# asd – aspartate-semialdehyde dehydrogenase, Haloferax volcanii

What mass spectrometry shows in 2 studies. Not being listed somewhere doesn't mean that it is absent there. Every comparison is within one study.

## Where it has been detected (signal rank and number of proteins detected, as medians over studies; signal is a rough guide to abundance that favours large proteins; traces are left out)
- cultured cells  #1400 of 2200 (1 study)

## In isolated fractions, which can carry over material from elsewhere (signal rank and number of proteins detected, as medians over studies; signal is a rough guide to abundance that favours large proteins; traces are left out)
- cultured cells, soluble fraction  #470 of 2200 (1 study)
- cultured cells, membranes  #600 of 2200 (1 study)